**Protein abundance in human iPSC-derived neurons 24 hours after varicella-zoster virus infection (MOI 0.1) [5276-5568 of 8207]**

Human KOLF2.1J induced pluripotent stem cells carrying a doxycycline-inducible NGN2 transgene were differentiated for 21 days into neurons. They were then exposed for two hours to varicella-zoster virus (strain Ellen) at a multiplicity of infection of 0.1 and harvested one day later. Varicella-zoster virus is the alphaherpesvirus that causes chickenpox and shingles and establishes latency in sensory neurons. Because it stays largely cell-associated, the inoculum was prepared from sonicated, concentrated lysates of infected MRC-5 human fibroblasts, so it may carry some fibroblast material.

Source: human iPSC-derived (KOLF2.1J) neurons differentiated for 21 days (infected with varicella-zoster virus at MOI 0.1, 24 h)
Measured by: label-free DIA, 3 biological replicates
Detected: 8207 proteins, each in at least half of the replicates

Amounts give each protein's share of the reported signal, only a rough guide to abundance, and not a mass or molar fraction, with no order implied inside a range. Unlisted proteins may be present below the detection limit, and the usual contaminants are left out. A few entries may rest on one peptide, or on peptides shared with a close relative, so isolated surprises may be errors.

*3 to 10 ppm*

| Gene | Description |
| --- | --- |
| ABCB8 | Mitochondrial potassium channel ATP-binding subunit |
| ABCG1 | ATP-binding cassette sub-family G member 1 |
| ACBD5 | Acyl-CoA-binding domain-containing protein 5 |
| ACTMAP | Actin maturation protease |
| ACVR1 | Activin receptor type-1 |
| ADCY3 | Adenylate cyclase type 3 |
| ADGRB2/ADGRB3 | Adhesion G protein-coupled receptor B2 |
| AFF4 | AF4/FMR2 family member 4 |
| AJM1 | Apical junction component 1 homolog |
| ALG6 | Dolichyl pyrophosphate Man9GlcNAc2 alpha-1,3-glucosyltransferase |
| AMDHD2 | N-acetylglucosamine-6-phosphate deacetylase |
| ANO5 | Anoctamin-5 |
| ANXA3 | Annexin A3 |
| AP5B1 | AP-5 complex subunit beta-1 |
| AP5M1 | AP-5 complex subunit mu-1 |
| APPL2 | DCC-interacting protein 13-beta |
| ARFIP1 | Arfaptin-1 |
| ARHGEF6 | Rho guanine nucleotide exchange factor 6 |
| ARID2 | AT-rich interactive domain-containing protein 2 |
| ASPHD2 | Aspartate beta-hydroxylase domain-containing protein 2 |
| ATG2A | Autophagy-related protein 2 homolog A |
| ATP11A | Phospholipid-transporting ATPase IH |
| ATP11B | Phospholipid-transporting ATPase IF |
| AVEN | Cell death regulator Aven |
| BAD | Bcl2-associated agonist of cell death |
| BAZ2B | Bromodomain adjacent to zinc finger domain protein 2B |
| BOD1L1 | Biorientation of chromosomes in cell division protein 1-like 1 |
| BRAT1 | Integrator complex assembly factor BRAT1 |
| C6orf89 | Bombesin receptor-activated protein C6orf89 |
| C7orf25 | UPF0415 protein C7orf25 |
| C8orf33 | UPF0488 protein C8orf33 |
| C9orf72 | Guanine nucleotide exchange factor C9orf72 |
| CAMKMT | Calmodulin-lysine N-methyltransferase |
| CAPN15 | Calpain-15 |
| CASZ1 | Zinc finger protein castor homolog 1 |
| CCDC184 | Coiled-coil domain-containing protein 184 |
| CCDC71 | Coiled-coil domain-containing protein 71 |
| CD99L2 | CD99 antigen-like protein 2 |
| CDK17 | Cyclin-dependent kinase 17 |
| CDK6 | Cyclin-dependent kinase 6 |
| CDR2L | Cerebellar degeneration-related protein 2-like |
| CENPVL1/CENPVL3/CENPVL2 | Centromere protein V-like protein 1 |
| CHMP4A | Charged multivesicular body protein 4a |
| CLCN7 | H(+)/Cl(-) exchange transporter 7 |
| CLP1 | Polyribonucleotide 5'-hydroxyl-kinase Clp1 |
| CLYBL | Citramalyl-CoA lyase, mitochondrial |
| CMPK2 | UMP-CMP kinase 2, mitochondrial |
| CMSS1 | Protein CMSS1 |
| CNOT6 | CCR4-NOT transcription complex subunit 6 |
| COQ9 | Ubiquinone biosynthesis protein COQ9, mitochondrial |
| COX11 | Cytochrome c oxidase assembly protein COX11, mitochondrial |
| CPNE5/CPNE8 | Copine-5 |
| CPS1 | Carbamoyl-phosphate synthase [ammonia], mitochondrial |
| CROCC | Rootletin |
| CRYL1 | Lambda-crystallin homolog |
| CWC22 | Pre-mRNA-splicing factor CWC22 homolog |
| DENND1A | DENN domain-containing protein 1A |
| DGAT1 | Diacylglycerol O-acyltransferase 1 |
| DGKQ | Diacylglycerol kinase theta |
| DHODH | Dihydroorotate dehydrogenase (quinone), mitochondrial |
| DIMT1 | Dimethyladenosine transferase |
| DNAH5/DNAH8 | Dynein axonemal heavy chain 5 |
| DNTTIP2 | Deoxynucleotidyltransferase terminal-interacting protein 2 |
| DOC2A | Double C2-like domain-containing protein alpha |
| EHMT2 | Histone-lysine N-methyltransferase EHMT2 |
| ELOA | Elongin-A |
| EP400 | E1A-binding protein p400 |
| ERCC1 | DNA excision repair protein ERCC-1 |
| ETFRF1 | Electron transfer flavoprotein regulatory factor 1 |
| EXOSC1 | Exosome complex component CSL4 |
| F2R | Proteinase-activated receptor 1 |
| FADS3 | Fatty acid desaturase 3 |
| FAIM | Fas apoptotic inhibitory molecule 1 |
| FAM167A | Protein FAM167A |
| FAM200C | Protein FAM200C |
| FAM210A | Protein FAM210A |
| FAM234A | Protein FAM234A |
| FAM8A1 | Protein FAM8A1 |
| FASTKD1 | FAST kinase domain-containing protein 1, mitochondrial |
| FAT1 | Protocadherin Fat 1 |
| FAXC | Failed axon connections homolog |
| FBXO38 | F-box only protein 38 |
| FPGT | Fucose-1-phosphate guanylyltransferase |
| GALNT17 | Polypeptide N-acetylgalactosaminyltransferase 17 |
| GATB | Glutamyl-tRNA(Gln) amidotransferase subunit B, mitochondrial |
| GDNF | Glial cell line-derived neurotrophic factor |
| GGCX | Vitamin K-dependent gamma-carboxylase |
| GNB1L | Guanine nucleotide-binding protein subunit beta-like protein 1 |
| GNL2 | Nucleolar GTP-binding protein 2 |
| GNPNAT1 | Glucosamine 6-phosphate N-acetyltransferase |
| GOLGA4 | Golgin subfamily A member 4 |
| GPR155 | Lysosomal cholesterol signaling protein |
| GRIA1 | Glutamate receptor 1 |
| GRIA2 | Glutamate receptor 2 |
| GTF2A2 | Transcription initiation factor IIA subunit 2 |
| GTF2E2 | Transcription initiation factor IIE subunit beta |
| GTPBP6 | Putative GTP-binding protein 6 |
| HEATR6 | HEAT repeat-containing protein 6 |
| HIRA | Protein HIRA |
| HMCES | Abasic site processing protein HMCES |
| HMGN1 | Non-histone chromosomal protein HMG-14 |
| IFT122 | Intraflagellar transport protein 122 homolog |
| IMP4 | U3 small nucleolar ribonucleoprotein protein IMP4 |
| INSR | Insulin receptor |
| INTS7 | Integrator complex subunit 7 |
| IREB2 | Iron-responsive element-binding protein 2 |
| JUND | Transcription factor JunD |
| KCND2 | A-type voltage-gated potassium channel KCND2 |
| KCND3 | A-type voltage-gated potassium channel KCND3 |
| KCNJ6 | G protein-activated inward rectifier potassium channel 2 |
| KDM1B | Lysine-specific histone demethylase 2 |
| KDM4A | Lysine-specific demethylase 4A |
| KIF3C | Kinesin-like protein KIF3C |
| KIT | Mast/stem cell growth factor receptor Kit |
| KPNA5 | Importin subunit alpha-6 |
| LAGE3 | EKC/KEOPS complex subunit LAGE3 |
| LEO1 | RNA polymerase-associated protein LEO1 |
| LIG4 | DNA ligase 4 |
| LIPE | Hormone-sensitive lipase |
| LPCAT2 | Lysophosphatidylcholine acyltransferase 2 |
| LPP | Lipoma-preferred partner |
| LRRTM1 | Leucine-rich repeat transmembrane neuronal protein 1 |
| LRRTM4 | Leucine-rich repeat transmembrane neuronal protein 4 |
| LYRM4 | LYR motif-containing protein 4 |
| MAGT1 | Dolichyl-diphosphooligosaccharide--protein glycosyltransferase subunit MAGT1 |
| MALT1 | Mucosa-associated lymphoid tissue lymphoma translocation protein 1 |
| MAP3K10 | Mitogen-activated protein kinase kinase kinase 10 |
| MAPK8IP2 | C-Jun-amino-terminal kinase-interacting protein 2 |
| MAPKAPK2 | MAP kinase-activated protein kinase 2 |
| MAU2 | MAU2 chromatid cohesion factor homolog |
| MCM7 | DNA replication licensing factor MCM7 |
| MCMBP | Mini-chromosome maintenance complex-binding protein |
| MCOLN1 | Mucolipin-1 |
| MDK | Midkine |
| MED12 | Mediator of RNA polymerase II transcription subunit 12 |
| MED14 | Mediator of RNA polymerase II transcription subunit 14 |
| MED18 | Mediator of RNA polymerase II transcription subunit 18 |
| MGAT5 | Alpha-1,6-mannosylglycoprotein 6-beta-N-acetylglucosaminyltransferase A |
| MMTAG2 | Multiple myeloma tumor-associated protein 2 |
| MPP7 | MAGUK p55 subfamily member 7 |
| MRNIP | MRN complex-interacting protein |
| MRTFB/MRTFA/MYOCD | Myocardin-related transcription factor B |
| MTG1 | Mitochondrial ribosome-associated GTPase 1 |
| MTHFD2L | Bifunctional methylenetetrahydrofolate dehydrogenase/cyclohydrolase 2, mitochondrial |
| MYT1 | Myelin transcription factor 1 |
| NABP2 | SOSS complex subunit B1 |
| NBN | Nibrin |
| NCKAP5L | Nck-associated protein 5-like |
| NDOR1 | NADPH-dependent diflavin oxidoreductase 1 |
| NECAB1 | N-terminal EF-hand calcium-binding protein 1 |
| NELL2 | Protein kinase C-binding protein NELL2 |
| NGFR | Tumor necrosis factor receptor superfamily member 16 |
| NMNAT1 | Nicotinamide/nicotinic acid mononucleotide adenylyltransferase 1 |
| NMNAT2 | Nicotinamide/nicotinic acid mononucleotide adenylyltransferase 2 |
| NOC4L | Nucleolar complex protein 4 homolog |
| NOCT | Nocturnin |
| NOP16 | Nucleolar protein 16 |
| NPDC1 | Neural proliferation differentiation and control protein 1 |
| NRXN3 | Neurexin-3-beta |
| NSG2 | Neuronal vesicle trafficking-associated protein 2 |
| NSUN5 | 28S rRNA (cytosine-C(5))-methyltransferase |
| NTRK1 | High affinity nerve growth factor receptor |
| NUDT15 | Nucleotide triphosphate diphosphatase NUDT15 |
| ORC3 | Origin recognition complex subunit 3 |
| OSTF1 | Osteoclast-stimulating factor 1 |
| P3H1 | Prolyl 3-hydroxylase 1 |
| PARD3 | Partitioning defective 3 homolog |
| PAXX | Protein PAXX |
| PDE4C | 3',5'-cyclic-AMP phosphodiesterase 4C |
| PFKFB2 | 6-phosphofructo-2-kinase/fructose-2,6-bisphosphatase 2 |
| PGAM4 | Probable phosphoglycerate mutase 4 |
| PHF1 | PHD finger protein 1 |
| PHF20L1 | PHD finger protein 20-like protein 1 |
| PHF21A | PHD finger protein 21A |
| PHKA1 | Phosphorylase b kinase regulatory subunit alpha, skeletal muscle isoform |
| PHKA2 | Phosphorylase b kinase regulatory subunit alpha, liver isoform |
| PIAS1 | E3 SUMO-protein ligase PIAS1 |
| PIK3C2A | Phosphatidylinositol 4-phosphate 3-kinase C2 domain-containing subunit alpha |
| PIK3R2 | Phosphatidylinositol 3-kinase regulatory subunit beta |
| PISD | Phosphatidylserine decarboxylase proenzyme, mitochondrial |
| PKLR | Pyruvate kinase PKLR |
| PLPPR4 | Phospholipid phosphatase-related protein type 4 |
| PLS3 | Plastin-3 |
| POLR3A | DNA-directed RNA polymerase III subunit RPC1 |
| POLRMT | DNA-directed RNA polymerase, mitochondrial |
| POMGNT1 | Protein O-linked-mannose beta-1,2-N-acetylglucosaminyltransferase 1 |
| POMT2 | Protein O-mannosyl-transferase 2 |
| PON1 | Serum paraoxonase/arylesterase 1 |
| POP4 | Ribonuclease P protein subunit p29 |
| PPFIBP1/PPFIBP2 | Liprin-beta-1 |
| PPP1R17 | Protein phosphatase 1 regulatory subunit 17 |
| PRCC | Proline-rich protein PRCC |
| PRKCG | Protein kinase C gamma type |
| PRMT6 | Protein arginine N-methyltransferase 6 |
| PSMG4 | Proteasome assembly chaperone 4 |
| PTCD1 | Pentatricopeptide repeat-containing protein 1, mitochondrial |
| PTPRN | Receptor-type tyrosine-protein phosphatase-like N |
| R3HCC1L | Coiled-coil domain-containing protein R3HCC1L |
| RAI1 | Retinoic acid-induced protein 1 |
| RAMAC | RNA guanine-N7 methyltransferase activating subunit |
| RANBP17 | Ran-binding protein 17 |
| RARS2 | Probable arginine--tRNA ligase, mitochondrial |
| RCAN3 | Calcipressin-3 |
| RCE1 | CAAX prenyl protease 2 |
| RFC2 | Replication factor C subunit 2 |
| RIN1 | Ras and Rab interactor 1 |
| RING1 | E3 ubiquitin-protein ligase RING1 |
| RNF34 | E3 ubiquitin-protein ligase RNF34 |
| RNF41 | E3 ubiquitin-protein ligase NRDP1 |
| RNF5 | E3 ubiquitin-protein ligase RNF5 |
| RPL26L1 | Ribosomal protein uL24-like |
| RRAS | Ras-related protein R-Ras |
| RRP8 | Ribosomal RNA-processing protein 8 |
| RSL24D1 | Probable ribosome biogenesis protein RLP24 |
| RTN2 | Reticulon-2 |
| RWDD1 | RWD domain-containing protein 1 |
| SAMD8 | Sphingomyelin synthase-related protein 1 |
| SBK1 | Serine/threonine-protein kinase SBK1 |
| SCN2B | Sodium channel regulatory subunit beta-2 |
| SCRN2 | Secernin-2 |
| SEC14L1 | SEC14-like protein 1 |
| SEC24D | Protein transport protein Sec24D |
| SEMA3D | Semaphorin-3D |
| SEMA6A | Semaphorin-6A |
| SENP8 | Sentrin-specific protease 8 |
| SGF29 | SAGA-associated factor 29 |
| SGSM2 | Small G protein signaling modulator 2 |
| SGSM3 | Small G protein signaling modulator 3 |
| SHROOM3/SHROOM2/SHROOM4 | Protein Shroom3 |
| SIDT2 | SID1 transmembrane family member 2 |
| SLC1A3/SLC1A6 | Excitatory amino acid transporter 1 |
| SLC22A15 | Solute carrier family 22 member 15 |
| SLC25A25 | Mitochondrial adenyl nucleotide antiporter SLC25A25 |
| SLC25A26 | Mitochondrial S-adenosylmethionine carrier protein |
| SLC25A27 | Mitochondrial uncoupling protein 4 |
| SLC27A1 | Long-chain fatty acid transport protein 1 |
| SLC2A13 | Proton myo-inositol cotransporter |
| SLC30A6 | Zinc transporter 6 |
| SLC35F6 | Solute carrier family 35 member F6 |
| SLC38A7 | Sodium-coupled neutral amino acid transporter 7 |
| SLC6A6 | Sodium- and chloride-dependent taurine transporter |
| SLC8A3 | Sodium/calcium exchanger 3 |
| SLX9 | Ribosome biogenesis protein SLX9 homolog |
| SMG5 | Nonsense-mediated mRNA decay factor SMG5 |
| SMIM20 | Small integral membrane protein 20 |
| SORCS1 | VPS10 domain-containing receptor SorCS1 |
| SORCS3 | VPS10 domain-containing receptor SorCS3 |
| SPPL2A | Signal peptide peptidase-like 2A |
| SPR | Sepiapterin reductase |
| SQSTM1 | Sequestosome-1 |
| ST8SIA3 | Alpha-N-acetylneuraminate alpha-2,8-sialyltransferase ST8SIA3 |
| SURF2 | Surfeit locus protein 2 |
| TATDN3 | Deoxyribonuclease TATDN3 |
| TBC1D22A | TBC1 domain family member 22A |
| TBC1D25 | TBC1 domain family member 25 |
| TBPL2/TBP | TATA box-binding protein-like 2 |
| THAP4 | Peroxynitrite isomerase THAP4 |
| THOC5 | THO complex subunit 5 |
| THOC7 | THO complex subunit 7 |
| TK2 | Thymidine kinase 2, mitochondrial |
| TLN1 | Talin-1 |
| TMED3 | Transmembrane emp24 domain-containing protein 3 |
| TMEM143 | Transmembrane protein 143 |
| TMEM214 | Transmembrane protein 214 |
| TMEM231 | Transmembrane protein 231 |
| TMEM41A | Transmembrane protein 41A |
| TOX4 | TOX high mobility group box family member 4 |
| TRMT2A | tRNA (uracil-5-)-methyltransferase homolog A |
| TSPAN3 | Tetraspanin-3 |
| TTC13 | Tetratricopeptide repeat protein 13 |
| TTC27 | Tetratricopeptide repeat protein 27 |
| TTC33 | Tetratricopeptide repeat protein 33 |
| TXNDC16 | Thioredoxin domain-containing protein 16 |
| UBAP2 | Ubiquitin-associated protein 2 |
| UBL4A | Ubiquitin-like protein 4A |
| UHRF2 | E3 ubiquitin-protein ligase UHRF2 |
| ULBP3 | UL16-binding protein 3 |
| USP31 | Ubiquitin carboxyl-terminal hydrolase 31 |
| UTP14A | U3 small nucleolar RNA-associated protein 14 homolog A |
| UTP3 | Something about silencing protein 10 |
| UTP6 | U3 small nucleolar RNA-associated protein 6 homolog |
| UTRN | Utrophin |
| VAMP7 | Vesicle-associated membrane protein 7 |
| VPS37A | Vacuolar protein sorting-associated protein 37A |
| VSTM2L | V-set and transmembrane domain-containing protein 2-like protein |
| WDR4 | tRNA (guanine-N(7)-)-methyltransferase non-catalytic subunit WDR4 |
| WDR81 | WD repeat-containing protein 81 |
| XPC | DNA repair protein complementing XP-C cells |
| ZC3HAV1 | Zinc finger CCCH-type antiviral protein 1 |
| ZFYVE19 | Abscission/NoCut checkpoint regulator |
| ZNF316 | Zinc finger protein 316 |
| ZNF318 | Zinc finger protein 318 |
| ZNF787 | Zinc finger protein 787 |